## Cavia porcellus COX6A1 Cytochrome c oxidase subunit 6A, mitochondrial

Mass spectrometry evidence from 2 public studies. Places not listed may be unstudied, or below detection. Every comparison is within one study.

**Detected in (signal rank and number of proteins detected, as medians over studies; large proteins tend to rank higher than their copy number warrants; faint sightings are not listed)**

* cochlea | rank 590 of 1300 (1 study)
* retina | rank 3800 of 6600 (1 study)
* choroid | rank 4400 of 6700 (1 study)